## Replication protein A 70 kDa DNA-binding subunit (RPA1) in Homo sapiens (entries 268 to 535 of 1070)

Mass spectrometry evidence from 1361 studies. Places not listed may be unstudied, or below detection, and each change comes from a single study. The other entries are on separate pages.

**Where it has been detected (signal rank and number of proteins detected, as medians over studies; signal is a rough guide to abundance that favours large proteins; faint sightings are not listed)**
A549-hACE2 cells  rank 920 of 6700 (1 study)
tumor pericytes  rank 840 of 5600 (1 study)
naive B cells  rank 650 of 3300 (2 studies, 620 to 680)
KM12L4a cells  rank 860 of 5600 (1 study)
THP-1 cells (Homo sapiens with Semliki Forest virus)  rank 800 of 4900 (1 study)
EOL-1 cells  rank 870 of 5900 (1 study)
TT cells  rank 1000 of 8100 (1 study)
Expi293F cells  rank 670 of 3400 (1 study)
epidermis  rank 590 of 2600 (1 study)
SW1710 cells  rank 580 of 2500 (1 study)
MIA PaCa-2 cells  rank 840 of 5200 (12 studies, middle half 720 to 1000)
dermal lymphatic endothelial cells  rank 800 of 4600 (1 study)
low-density neutrophils  rank 670 of 3200 (1 study)
iPSC-derived midbrain progenitor cells  rank 960 of 6700 (1 study)
stem cell-derived cardiomyocyte aggregates  rank 740 of 4000 (1 study)
monocytes (Homo sapiens with Zika virus)  rank 630 of 2800 (1 study)
Panc-1 cells  rank 880 of 5600 (8 studies, middle half 820 to 990)
pericytes  rank 960 of 6500 (1 study)
U251 cells  rank 880 of 5400 (3 studies, 870 to 1900)
NCI-H1975 cells  rank 880 of 5500 (2 studies, 830 to 940)
neuroblastoma cells  rank 620 of 2700 (2 studies, 600 to 640)
SNU-387 cells  rank 950 of 6300 (2 studies, 220 to 1700)
H441 cells  rank 1000 of 7600 (3 studies, 680 to 1500)
OMM2.3 cells  rank 690 of 3300 (1 study)
AC16 cells  rank 970 of 6500 (2 studies, 640 to 1300)
DU145 cells  rank 950 of 6200 (2 studies, 780 to 1100)
prostate tumor xenograft  rank 470 of 1500 (1 study)
T24 cells  rank 800 of 4400 (4 studies, 350 to 1200)
KMS-34 cells  rank 830 of 4700 (1 study)
A549 cells (Homo sapiens with Severe acute respiratory syndrome coronavirus 2)  rank 770 of 4100 (4 studies, 540 to 910)
Ramos cells  rank 820 of 4500 (5 studies, 440 to 1300)
HEL92.1.7 cells  rank 930 of 5800 (1 study)
OCI-AML3 cells  rank 810 of 4300 (3 studies, 380 to 830)
LPS141 cells  rank 1000 of 6600 (1 study)
ERα-CALUX cells  rank 850 of 4700 (1 study)
A549 cells  rank 980 of 6200 (30 studies, middle half 730 to 1400)
A549 cells (Homo sapiens with Influenza A virus)  rank 1000 of 7100 (4 studies, 920 to 1700)
SK-MEL-2 cells  rank 1000 of 6600 (1 study)
tonsil  rank 750 of 3600 (2 studies, 680 to 810)
22Rv1 cells  rank 890 of 5100 (9 studies, middle half 610 to 1200)
ovarian tumor  rank 1100 of 7300 (3 studies, 820 to 1200)
CHLA-266 cells  rank 660 of 2700 (1 study)
HaCaT cells  rank 880 of 4900 (6 studies, 330 to 1700)
LM3 cells  rank 920 of 5300 (1 study)
HMy2.C1R cells  rank 1100 of 7700 (1 study)
iPSC-derived myoblasts  rank 960 of 5700 (1 study)
Huh7 cells  rank 1100 of 6900 (13 studies, middle half 800 to 1400)
HFE cells  rank 520 of 1700 (1 study)
head and neck squamous cell carcinoma tumor  rank 1200 of 9200 (1 study)
T cells  rank 780 of 3700 (7 studies, 440 to 1000)
kidney organoids  rank 800 of 3800 (2 studies, 590 to 1000)
pancreatic neuroendocrine neoplasm  rank 1100 of 7000 (1 study)
mesangial cells  rank 1100 of 6800 (1 study)
WPMY-1 cells  rank 710 of 3100 (1 study)
EBC-1 cells  rank 910 of 5000 (2 studies, 680 to 1100)
dermal microvascular endothelial cells  rank 1100 of 6700 (2 studies, 880 to 1200)
SD-1 cells  rank 980 of 5700 (1 study)
H226 cells  rank 730 of 3100 (1 study)
reticulocytes  rank 440 of 1200 (1 study)
bone marrow stromal stem cells  rank 790 of 3700 (1 study)
NCI-H2030 cells  rank 970 of 5600 (2 studies, 860 to 1100)
pericytes (Homo sapiens with Human immunodeficiency virus 1 with Severe acute respiratory syndrome coronavirus 2)  rank 1000 of 6500 (1 study)
midbrain organoids  rank 860 of 4400 (2 studies, 700 to 1000)
DLD-1 cells  rank 800 of 3800 (9 studies, middle half 670 to 1100)
germinal vesicle oocytes  rank 1000 of 6000 (1 study)
colon organoids  rank 760 of 3300 (3 studies, 750 to 1500)
cortical organoids  rank 920 of 4900 (4 studies, 380 to 1300)
hCMEC/D3 cells  rank 980 of 5500 (2 studies, 710 to 1200)
KG-1 cells  rank 1000 of 6000 (1 study)
ovarian carcinoma  rank 880 of 4400 (1 study)
SKM-1 cells  rank 1000 of 6000 (1 study)
ACHN cells  rank 770 of 3400 (1 study)
HEK293T cells (Homo sapiens with Severe acute respiratory syndrome coronavirus 2)  rank 960 of 5200 (1 study)
ML-2 cells  rank 1000 of 5800 (1 study)
ABC-1 cells  rank 770 of 3300 (1 study)
Mono-Mac-6 cells  rank 1000 of 6000 (1 study)
SK-N-SH cells (Homo sapiens with Severe acute respiratory syndrome coronavirus 2)  rank 910 of 4600 (1 study)
ARPE-19 cells  rank 1100 of 6600 (2 studies, 620 to 1500)
foreskin fibroblasts  rank 1100 of 7200 (1 study)
MDA-MB-435 cells  rank 600 of 2000 (1 study)
kidney tubulointerstitium  rank 1100 of 6800 (1 study)
BxPC-3 cells  rank 780 of 3300 (3 studies, 780 to 1200)
Huh1 cells  rank 1000 of 5900 (2 studies, 670 to 1400)
blastocyst  rank 1000 of 5800 (1 study)
cancer cell lines  rank 1100 of 6900 (2 studies, 890 to 1400)
dentate gyrus  rank 950 of 4900 (1 study)
KG-1a cells  rank 1100 of 6000 (1 study)
BJ-5ta cells  rank 1100 of 6400 (1 study)
MEG-01 cells  rank 1200 of 7300 (2 studies, 680 to 1600)
HK-2 cells (Homo sapiens with Severe acute respiratory syndrome coronavirus 2)  rank 900 of 4300 (1 study)
pancreatic tumor  rank 1200 of 8200 (2 studies, 980 to 1500)
pericytes (Homo sapiens with Severe acute respiratory syndrome coronavirus 2)  rank 1100 of 6500 (1 study)
breast  rank 900 of 4200 (4 studies, 570 to 1900)
OKF6/TERT1 cells  rank 890 of 4100 (1 study)
EA.hy926 cells  rank 1200 of 7900 (2 studies, 1000 to 1400)
enteroids  rank 1100 of 6300 (1 study)
HMC3 cells  rank 1200 of 8100 (2 studies, 770 to 1700)
92-1 cells  rank 750 of 2900 (1 study)
SiHa cells  rank 530 of 1400 (1 study)
BEAS-2B cells  rank 700 of 2500 (3 studies, 230 to 1200)
KM12 cells  rank 1000 of 5500 (2 studies, 620 to 1500)
JHOC-5 cells  rank 1200 of 6900 (2 studies)
SET-2 cells  rank 1100 of 5900 (1 study)
MCF7 cells  rank 920 of 4200 (36 studies, middle half 740 to 1200)
THP-1 cells  rank 960 of 4600 (18 studies, middle half 730 to 1100)
testis  rank 880 of 3900 (2 studies, 540 to 1200)
HUVEC  rank 1100 of 6300 (6 studies, 780 to 1600)
articular chondrocytes  rank 1200 of 7200 (1 study)
MO3.13 cells  rank 610 of 1800 (4 studies, 120 to 1300)
SW1990 cells  rank 1200 of 7000 (1 study)
SW1463 cells  rank 1300 of 8600 (1 study)
endometrium  rank 900 of 4000 (1 study)
2102Ep cells  rank 810 of 3200 (1 study)
colorectal cancer organoids  rank 1100 of 6200 (3 studies, 1100 to 1800)
intermediate monocytes  rank 920 of 4100 (1 study)
IMR-32 cells  rank 810 of 3200 (1 study)
NCM460 cells  rank 530 of 1300 (1 study)
ECRF24 cells  rank 830 of 3300 (1 study)
HT-1080 cells  rank 1000 of 5000 (5 studies, 720 to 1400)
PC-3 cells  rank 1100 of 5800 (10 studies, middle half 790 to 1400)
NB4 cells  rank 1000 of 4900 (2 studies, 940 to 1100)
NCI-H1650 cells  rank 840 of 3300 (1 study)
HEL cells  rank 1100 of 5500 (1 study)
QBI-293 cells  rank 1200 of 7000 (1 study)
C1R cells  rank 690 of 2200 (1 study)
teratoma  rank 860 of 3400 (1 study)
BPH1 cells  rank 580 of 1600 (1 study)
MKN cells  rank 700 of 2200 (1 study)
D283 Med cells  rank 1400 of 9600 (1 study)
pancreatic stroma  rank 1100 of 5300 (1 study)
synovial membrane  rank 1200 of 7000 (1 study)
RKO cells  rank 1100 of 5200 (9 studies, middle half 700 to 1200)
SiHa cells (Homo sapiens with Human papillomavirus type 16)  rank 930 of 3900 (1 study)
CD4+ CAR-T cells  rank 1100 of 5100 (1 study)
LS1034 cells  rank 1300 of 7900 (1 study)
Panc 10.05 cells  rank 1100 of 5500 (1 study)
OVSAHO cells  rank 1100 of 5000 (1 study)
vertebra  rank 1100 of 5700 (1 study)
CaOV3 cells  rank 1100 of 5000 (1 study)
HFFF-TERT fibroblasts (Homo sapiens with human cytomegalovirus)  rank 1100 of 5800 (1 study)
prostate cancer organoids  rank 1300 of 7100 (1 study)
HFFF2 cells  rank 1200 of 6700 (1 study)
ES-2 cells  rank 1100 of 4800 (1 study)
MD55A3 cells  rank 1300 of 7700 (1 study)
kidney tubular epithelial cells  rank 1500 of 9200 (1 study)
Caki-1 cells  rank 810 of 2800 (2 studies, 780 to 840)
ME-1 cells  rank 1200 of 5800 (1 study)
prostate cancer cells  rank 1300 of 7100 (3 studies, 740 to 1300)
HPNE cells  rank 1100 of 4900 (1 study)
fibroblasts  rank 1200 of 5700 (6 studies, 620 to 1900)
T47D cells  rank 1000 of 4300 (8 studies, middle half 550 to 1200)
pelvis  rank 1100 of 5400 (1 study)
Huh7 xenograft tumor (Homo sapiens with Mus musculus)  rank 1000 of 4400 (1 study)
naive pluripotent stem cells  rank 1000 of 4300 (1 study)
bone marrow  rank 960 of 3800 (2 studies, 580 to 1300)
nasal mucosa  rank 980 of 4000 (1 study)
WM-266-4 cells  rank 770 of 2500 (1 study)
GAMG cells  rank 1300 of 7000 (2 studies, 1100 to 1500)
liver sinusoidal endothelial cells  rank 1300 of 6800 (1 study)
MAST109 cells  rank 1500 of 8700 (1 study)
urothelial tumoroids  rank 970 of 3800 (1 study)
UMRC-2 cells  rank 770 of 2400 (1 study)
143B cells  rank 1100 of 4500 (1 study)
MUTZ-3 cells  rank 1000 of 4200 (1 study)
MM6 cells  rank 1200 of 5900 (1 study)
mesenchymal stem cells  rank 1300 of 6300 (3 studies, 740 to 2200)
astrocytes (Homo sapiens with Human immunodeficiency virus 1 with Severe acute respiratory syndrome coronavirus 2)  rank 1200 of 5600 (1 study)
differentiated neural progenitor cells  rank 1200 of 5900 (1 study)
cardiac organoids  rank 1200 of 5200 (2 studies, 1100 to 1200)
astrocytes (Homo sapiens with Severe acute respiratory syndrome coronavirus 2)  rank 1200 of 5600 (1 study)
A431/CCKBR cells  rank 950 of 3500 (1 study)
placenta barrier model  rank 1300 of 7000 (1 study)
iPSC-derived cardiomyocytes  rank 1100 of 4600 (8 studies, middle half 870 to 1300)
HD-MB03 cells  rank 1100 of 4300 (2 studies, 480 to 1600)
Calu-3 cells (Homo sapiens with Severe acute respiratory syndrome coronavirus 2)  rank 1400 of 7400 (4 studies, 810 to 2400)
PLB-985 cells  rank 1200 of 5900 (1 study)
lung adenocarcinoma cells  rank 1400 of 7100 (2 studies, 440 to 2300)
brainstem organoids  rank 890 of 3000 (1 study)
epidermis of skin equivalent  rank 980 of 3700 (1 study)
AsPC-1 cells  rank 1000 of 4000 (3 studies, 840 to 1200)
BT-20 cells  rank 1300 of 6000 (2 studies, 1100 to 1400)
pluripotent stem cell-derived neurons  rank 1000 of 4100 (1 study)
C-33 A cells  rank 600 of 1400 (1 study)
A549 cells (Homo sapiens with Influenza B virus)  rank 1200 of 5300 (1 study)
pleura  rank 1200 of 5500 (1 study)
Hep3B2.1-7 cells  rank 1300 of 6600 (1 study)
AGS cells  rank 1200 of 5300 (3 studies, 1200 to 1500)
glioblastoma cells  rank 1200 of 5000 (6 studies, 480 to 1900)
MRC-5 cells (Homo sapiens with Simian adenovirus Y25 with Severe acute respiratory syndrome coronavirus 2)  rank 1300 of 5900 (1 study)
Huh-7 Lunet cells  rank 850 of 2700 (1 study)
Caki-2 cells  rank 940 of 3300 (1 study)
RERF-LC-KJ cells  rank 940 of 3300 (1 study)
SK-MEL-239 cells  rank 1100 of 4700 (1 study)
SNU-423 cells  rank 1400 of 6600 (1 study)
OVCAR-3 cells  rank 1400 of 7300 (3 studies, 1100 to 2800)
lung tumor  rank 1200 of 4700 (5 studies, 860 to 1600)
Mast97 cells  rank 1600 of 8700 (1 study)
iPSC-derived dopaminergic neurons  rank 1600 of 8800 (1 study)
craniopharyngioma  rank 1000 of 3600 (1 study)
nasal epithelium ALI culture  rank 1100 of 4300 (1 study)
SK-BR-3 cells  rank 1300 of 5600 (3 studies, 530 to 2500)
PC-3 and PC-3M cells  rank 870 of 2600 (1 study)
oocytes  rank 750 of 1900 (1 study)
SCC-25 cells  rank 980 of 3300 (1 study)
LS174T cells  rank 1200 of 4700 (2 studies, 780 to 1600)
RT-112 cells  rank 870 of 2600 (2 studies, 430 to 1300)
pancreatic cancer cells  rank 1400 of 6300 (3 studies, 1100 to 1600)
NCI-H838 cells  rank 970 of 3100 (1 study)
paraganglioma  rank 1000 of 3500 (1 study)
OE19 cells  rank 990 of 3200 (1 study)
KCNR cells  rank 1600 of 8700 (1 study)
Purkinje cells  rank 1000 of 3400 (1 study)
PSN1 cells  rank 1700 of 8900 (1 study)
UPMD2 cells  rank 980 of 3200 (1 study)
trophoblast stem cells  rank 1300 of 5200 (2 studies, 1100 to 1400)
SCC61 cells  rank 1000 of 3300 (1 study)
glioblastoma stem cells  rank 950 of 2900 (2 studies, 760 to 1100)
MNT-1 cells  rank 1300 of 5800 (2 studies, 1300 to 1400)
low-grade serous ovarian carcinoma cell lines  rank 1300 of 5500 (1 study)
A431 cells  rank 1400 of 6200 (4 studies, 1000 to 1500)
astrocytes  rank 1100 of 4000 (3 studies, 610 to 2100)
JSQ-3 cells  rank 1000 of 3300 (1 study)
RPE1 cells  rank 1100 of 3800 (4 studies, 980 to 1300)
NIH:OVCAR-3 cells  rank 1200 of 4900 (1 study)
ovary  rank 1100 of 3600 (2 studies, 790 to 1300)
Patu-T cells  rank 940 of 2800 (1 study)
cortical plate  rank 910 of 2600 (1 study)
HepAD38 cells  rank 1200 of 4400 (1 study)
monocytes  rank 960 of 2900 (4 studies, 650 to 1200)
skull  rank 1200 of 4200 (2 studies, 1100 to 1200)
DKFZ-BT40 cells  rank 1300 of 5600 (1 study)
MDA-MB-415 cells  rank 1100 of 4000 (1 study)
nasal epithelium ALI culture (Homo sapiens with Severe acute respiratory syndrome coronavirus 2)  rank 1200 of 4300 (1 study)
myocardium  rank 1400 of 6000 (1 study)
SK-N-BE(2)-C cells  rank 1200 of 4700 (1 study)
prostate  rank 1200 of 4700 (2 studies, 1100 to 1300)
HCT-15 cells  rank 1300 of 5400 (1 study)
choroid plexus organoids  rank 1400 of 6300 (1 study)
iPSC-derived endothelial cells  rank 1500 of 6700 (1 study)
metastatic pancreatic ductal adenocarcinoma tumor  rank 1500 of 7000 (1 study)
N/TERT keratinocytes  rank 1200 of 4700 (1 study)
HPDE cells  rank 920 of 2500 (1 study)
hESC-derived organoids  rank 1500 of 7200 (1 study)
HFF-1 cells (Homo sapiens with Human betaherpesvirus 5)  rank 1300 of 5100 (1 study)
MCF10A cells  rank 1200 of 4500 (10 studies, middle half 940 to 1600)
prefrontal cortex  rank 1700 of 8500 (1 study)
OV81.2 cells  rank 1600 of 7200 (1 study)
A-498 cells  rank 1300 of 5300 (2 studies, 1200 to 1500)
aortic endothelial cells  rank 1400 of 6100 (2 studies, 1000 to 1800)
iris  rank 970 of 2800 (1 study)
intestinal organoid monolayers (Homo sapiens with microbial community)  rank 1500 of 6300 (1 study)
HSMM-C3 cells  rank 1200 of 4100 (1 study)
AMO-1 cells  rank 1200 of 3900 (2 studies, 790 to 1500)
jejunal enteroids  rank 1500 of 6700 (1 study)
anterior lens capsule  rank 1400 of 5500 (1 study)
NUGC cells  rank 890 of 2200 (1 study)
RH36 cells  rank 1200 of 4300 (1 study)
HFF-1 cells  rank 1400 of 5400 (3 studies, 1100 to 1800)
H1688 cells  rank 880 of 2200 (1 study)
BE(2)-C cells  rank 1400 of 5400 (2 studies, 1200 to 1600)
HepG2 cells  rank 1500 of 6000 (20 studies, middle half 1400 to 1800)
H4 neuroglioma cells  rank 1100 of 3500 (1 study)
Capan-2 cells  rank 930 of 2400 (3 studies, 860 to 1100)
Calu-3 cells  rank 1600 of 7400 (2 studies, 890 to 2400)
breast cell lines  rank 920 of 2300 (1 study)
HBEC3-KT cells  rank 1300 of 4600 (1 study)
MRC-5 cells  rank 1300 of 4700 (2 studies, 1200 to 1400)
blood neutrophils  rank 1200 of 3800 (9 studies, middle half 1200 to 1500)